## cdkr-3 CDK5RAP3 protein homolog in Caenorhabditis elegans

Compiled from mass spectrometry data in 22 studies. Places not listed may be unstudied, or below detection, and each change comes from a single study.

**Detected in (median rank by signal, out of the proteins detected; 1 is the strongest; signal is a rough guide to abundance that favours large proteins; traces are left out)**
- young adult: no. 740 of 4900 (3 studies, 670 to 1300)
- whole animal: no. 1100 of 5000 (3 studies, 1100 to 1500)
- whole organism: no. 1300 of 4500 (5 studies, 800 to 1700)
- L4 larva: no. 1600 of 6000 (1 study)
- intestine: no. 1000 of 2100 (1 study)
- larva: no. 1300 of 3300 (1 study)
- dauer larva: no. 1600 of 3100 (1 study)
- whole body: no. 2100 of 5200 (6 studies, 1000 to 2400)
- gonad: no. 1500 of 2700 (1 study)
- gravid adult: no. 1800 of 3400 (1 study)

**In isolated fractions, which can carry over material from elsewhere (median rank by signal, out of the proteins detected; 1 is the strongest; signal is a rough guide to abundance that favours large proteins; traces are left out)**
- L4 larva, mitochondria: no. 990 of 5900 (1 study)

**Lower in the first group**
- whole adult C. elegans worms | day 5 vs day 1 of adulthood, wild type | 1.5× (n=4)
- whole adult Caenorhabditis elegans worms fed E. coli HT115 | adult day 12 vs adult day 2, both control RNAi | 1.6× (n=5)

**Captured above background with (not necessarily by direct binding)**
- streptavidin pull-downs of biotinylated proteins from whole Caenorhabditis elegans animals | DAF-16::TurboID pull-down vs control line pull-down, wild-type background | 250× (n=3)
- streptavidin pull-downs of biotinylated proteins from whole Caenorhabditis elegans animals | DAF-16::TurboID pull-down in daf-2(e1370) vs control line pull-down | 160× (n=3)
- antiserum co-immunoprecipitations from lysate of mixed-stage Caenorhabditis elegans worms | Sip1 pull-down vs pre-immune serum control, at 37 °C | 4.6× (n=3)
- antiserum co-immunoprecipitations from lysate of mixed-stage Caenorhabditis elegans worms | Hsp16.2 pull-down vs pre-immune serum control, at 37 °C | 4.9× (n=3)

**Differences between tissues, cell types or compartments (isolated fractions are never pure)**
- Caenorhabditis elegans | gonad vs intestine, single-worm tissue | 15× lower (n=6)
- Caenorhabditis elegans | gonad vs intestine, tissue pooled from five worms | 7.1× lower (n=4)
- Caenorhabditis elegans | gonad vs intestine | 5.1× lower (n=3)